== Spred1 (Sprouty-related, EVH1 domain-containing protein 1) in Mus musculus ==

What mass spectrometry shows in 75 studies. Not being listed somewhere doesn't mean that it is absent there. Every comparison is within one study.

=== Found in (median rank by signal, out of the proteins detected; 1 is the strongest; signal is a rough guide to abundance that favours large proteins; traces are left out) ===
  midbrain | rank 1500 of 5100 (1 study)
  cerebral cortex | rank 2800 of 7000 (5 studies, 2000 to 4700)
  thalamus | rank 3300 of 8800 (1 study)
  hepatoma cells | rank 3200 of 8600 (1 study)
  cerebellum | rank 3000 of 6300 (4 studies, 2700 to 3800)
  frontal cortex | rank 2900 of 5400 (2 studies, 2800 to 3000)
  immortalized bone marrow-derived macrophages | rank 2900 of 5100 (1 study)
  corpus callosum | rank 2900 of 5100 (2 studies, 1800 to 3900)
  striatum | rank 3300 of 6500 (5 studies, 1300 to 3500)
  RAW264.7 cells | rank 3000 of 5300 (3 studies, 3000 to 3200)
  hippocampus | rank 3500 of 6700 (9 studies, middle half 3100 to 4500)
  prefrontal cortex | rank 3400 of 6300 (2 studies, 3000 to 3800)
  brain | rank 3400 of 6000 (16 studies, middle half 2900 to 3600)
  hypothalamus | rank 3800 of 6700 (4 studies, 2800 to 4300)
  astrocytes | rank 3800 of 6200 (1 study)
  ML-1 cells | rank 4100 of 7100 (1 study)
  kidney | rank 4400 of 8200 (2 studies, 3900 to 5000)
  nucleus accumbens | rank 3600 of 5400 (1 study)
  retina | rank 4400 of 7700 (1 study)
  IMG microglial cells | rank 4500 of 7700 (2 studies, 3500 to 5500)
  mini-oocytes | rank 4000 of 6000 (1 study)
  B16-F10 cells | rank 4900 of 7400 (1 study)
  primary neurons | rank 5500 of 9200 (1 study)
  Hepa 1-6 cells | rank 5100 of 7800 (1 study)
  liver | rank 6200 of 11000 (1 study)

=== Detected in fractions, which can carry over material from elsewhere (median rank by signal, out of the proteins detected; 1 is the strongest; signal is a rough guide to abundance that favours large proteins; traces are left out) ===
  RAW264.7 cells, phagosomes | rank 810 of 2800 (1 study)

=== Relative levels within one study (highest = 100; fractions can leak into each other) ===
  brain 100, kidney 29, liver 22
  brain 100, kidney 60, liver 33
  dorsal spinal cord 100, sciatic nerve 48, dorsal root ganglion 18
  fractions of 4T1 cells: small extracellular vesicles 100, motile vesicles 52, blebbisomes 16, large extracellular vesicles 12, down to 2800 g pellet 5

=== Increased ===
  4 weeks vs 1 week of age [brain of C57BL/6J mice]: 3.1× (n=9)
  FOXK1 overexpression vs empty vector, both activated with CD3/CD28 for 24 h [primary CD4+ T cells from mice transduced with a Foxk1 vector vs primary CD4+ T cells from mice transduced with an empty vector]: 2.2× (n=4)
  FOXK1 overexpression vs empty vector, both activated with CD3/CD28 for 48 h [primary CD4+ T cells from mice transduced with a Foxk1 vector vs primary CD4+ T cells from mice transduced with an empty vector]: 2.5× (n=4)
  LPS (100 ng/ml, 24 h) vs untrained [macrophages differentiated in culture from mouse Hoxb8 progenitors with M-CSF]: 2× (n=4)
  IL-4 vs untreated [cultured primary mouse mast cells]: 2.9× (n=4)
  IgE and IL-4 vs untreated [cultured primary mouse mast cells]: 3.2× (n=4)
  IL-4 and IL-33 vs untreated [cultured primary mouse mast cells]: 3.9× (n=4)
  IgE, IL-4 and IL-33 vs untreated [cultured primary mouse mast cells]: 3.2× (n=4)
  CpG vs mock [MutuDC dendritic cell line from mouse]: 2.1× (n=3)

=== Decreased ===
  Ndufs4 knockout vs non-targeting control [allograft tumors of mouse melanoma cells grown in C57BL/6 mice]: 1.3× (n=4)

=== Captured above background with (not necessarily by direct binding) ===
  C15-TurboID proximity labeling vs 802-TurboID control [streptavidin pull-downs from mouse cells expressing ectromelia virus C15 protein constructs]: quantified only in Turbo-C15 (n=5)
  10 µM sterculic acid vs vehicle, both after 100 ng/mL LPS for 24 h [streptavidin pull-downs of biotin-tetrazine clicked proteins from mouse DC2.4 dendritic cells]: quantified only in sterculic acid + LPS (n=3)
  hydroxylamine-treated vs no-hydroxylamine control, untreated cells [acyl-biotin exchange pull-downs from immortalized mouse bone marrow-derived macrophages]: 8.8× (n=3)
  hydroxylamine-treated vs no-hydroxylamine control, LPS-stimulated cells [acyl-biotin exchange pull-downs from immortalized mouse bone marrow-derived macrophages]: 11× (n=3)
  TMEM192-3xHA anti-HA LysoIP vs untagged background, cells without human APOE [anti-HA lysosome immunoprecipitates from mouse Neuro-2a neuroblastoma cells]: 2000× (n=3)
  TMEM192-3xHA anti-HA LysoIP vs untagged background, cells expressing human APOE3 [anti-HA lysosome immunoprecipitates from mouse Neuro-2a neuroblastoma cells]: 11× (n=3)
  TMEM192-3xHA anti-HA LysoIP vs untagged background, cells expressing human APOE4 [anti-HA lysosome immunoprecipitates from mouse Neuro-2a neuroblastoma cells]: 42× (n=3)
  BIN1 isoform 1-TurboID vs cytosolic TurboID proximity labeling [streptavidin pull-downs of TurboID-biotinylated proteins from mouse N2a neuroblastoma cells stably expressing TurboID, labelled with 50 µM biotin for 30 min]: 2.2× (n=3)

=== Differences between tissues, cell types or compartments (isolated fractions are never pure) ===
  MoVes vs small EVs [extracellular vesicles from mouse 4T1 breast cancer cells]: 1.7× lower (n=3)
  MoVes vs large EVs [extracellular vesicles from mouse 4T1 breast cancer cells]: 3.8× higher (n=3)
  dorsal spinal cord vs dorsal root ganglia [Mus musculus]: 5.6× higher (n=6)
  kidney vs brain [Mus musculus]: 3.5× lower (n=2)
  kidney vs brain [Mus musculus]: 1.7× lower (n=2)
  liver vs brain [Mus musculus]: 4.5× lower (n=2)
  liver vs brain [Mus musculus]: 3.1× lower (n=2)

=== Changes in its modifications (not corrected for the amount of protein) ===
  S239 phosphorylation (Q924S8): day 3 vs day 1 after plating, Erk1 R84H [mouse NIH3T3 cell clones stably expressing human Erk1]: 2.1× lower (n=3)
  S309 phosphorylation (Q924S8): TrkC D240A;D242A knock-in vs wild type [cortex of 4-6 week-old mice]: 1.4× higher (n=4)
  S318 phosphorylation (Q924S8): TrkC D240A;D242A knock-in vs wild type [cortex of 4-6 week-old mice]: 1.3× higher (n=4)
  Y259 phosphotyrosine (Q924S8): Fgfr2 lacking exon 18 vs full-length Fgfr2 [mouse NMuMG mammary epithelial cells stably expressing the indicated construct]: 1.8× higher (n=3)
  Y295 phosphotyrosine (Q924S8): Fgfr2 lacking exon 18 vs full-length Fgfr2 [mouse NMuMG mammary epithelial cells stably expressing the indicated construct]: 1.6× higher (n=3)